KCNN2 – Small conductance calcium-activated potassium channel protein 2 in Homo sapiens

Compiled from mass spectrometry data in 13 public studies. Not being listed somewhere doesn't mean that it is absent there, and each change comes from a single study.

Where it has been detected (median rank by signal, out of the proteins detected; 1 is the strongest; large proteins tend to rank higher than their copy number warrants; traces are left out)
  germinal vesicle oocytes  #2100 of 6000 (1 study)
  2-cell embryo  #2200 of 6100 (1 study)
  blastocyst  #2900 of 5800 (1 study)
  LNCaP cells  #3400 of 6300 (2 studies, 3300 to 3400)
  fibroblasts  #3600 of 7300 (1 study)
  fibroblasts (Homo sapiens with Murine respirovirus)  #3600 of 7300 (1 study)
  HFFF2 cells  #4200 of 6700 (1 study)
  embryoid bodies  #5600 of 9500 (1 study)
  induced pluripotent stem cells  #5200 of 8000 (3 studies, 4600 to 6000)

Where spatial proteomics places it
  plasma membrane  THP-1 cells

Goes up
  replicative senescent vs proliferative cells — human IMR90 lung fibroblasts — 1.5-fold (n=4)
  replicative senescence vs proliferative cells — human IMR90 lung fibroblasts — 1.5-fold (n=4)
  replicative senescence vs proliferative — human IMR90 lung fibroblasts — 1.6-fold (n=4)

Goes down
  embryoid body differentiation vs undifferentiated stem cells — embryoid bodies differentiated from human H9 embryonic stem cells vs human H9 embryonic stem cells — 1.8-fold (n=3)
  embryoid body differentiation vs undifferentiated stem cells — embryoid bodies differentiated from human HS980 embryonic stem cells vs human HS980 embryonic stem cells — 1.4-fold (n=3)
  DMAG-17 (3 days) vs untreated — proliferative early-passage human IMR90 lung fibroblasts — 1.5-fold (n=3)
  day 60 vs day 5 of maturation, cTnC D65A mutant — human iPSC-derived cardiomyocytes — quantified only in D65A day 5 (n=3)
  day 3 of neuronal differentiation vs undifferentiated iPSCs — human KOLF2.1J iPSCs differentiated into neurons in culture — 4.6-fold (n=5)
  day 7 of neuronal differentiation vs undifferentiated iPSCs — human KOLF2.1J iPSCs differentiated into neurons in culture — 2.2-fold (n=5)
  day 10 of neuronal differentiation vs undifferentiated iPSCs — human KOLF2.1J iPSCs differentiated into neurons in culture — 1.8-fold (n=5)
  day 14 of neuronal differentiation vs undifferentiated iPSCs — human KOLF2.1J iPSCs differentiated into neurons in culture — 1.6-fold (n=5)
  day 21 of neuronal differentiation vs undifferentiated iPSCs — human KOLF2.1J iPSCs differentiated into neurons in culture — 2.3-fold (n=5)
  compound T (48 h) vs DMSO — human LNCaP cells — 2.1-fold (n=3)
  4 days vs 0 min of differentiation — human pluripotent stem cells differentiating into cerebral organoids — 1.8-fold (n=4)
  8 days vs 0 min of differentiation — human pluripotent stem cells differentiating into cerebral organoids — 1.6-fold (n=4)